CG30122-RB (GM15464p) in Drosophila melanogaster

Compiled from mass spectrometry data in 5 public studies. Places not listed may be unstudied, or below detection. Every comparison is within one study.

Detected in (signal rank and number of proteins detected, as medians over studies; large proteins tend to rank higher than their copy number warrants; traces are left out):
- head  no. 600 of 5300 (1 study)
- embryo  no. 570 of 1600 (1 study)
- midgut  no. 810 of 2400 (1 study)

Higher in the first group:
- salm knockdown vs wild type [indirect flight muscles of adult Drosophila melanogaster]: 1.6x (n=2)

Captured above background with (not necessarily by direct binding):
- anti-BRP immunoprecipitation vs IgG control [immunoprecipitates from synaptosome preparations of adult Drosophila melanogaster heads]: 8x (n=4)

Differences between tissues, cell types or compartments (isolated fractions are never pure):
- jump muscle vs flight muscle [Drosophila melanogaster]: 1.7x higher (n=2)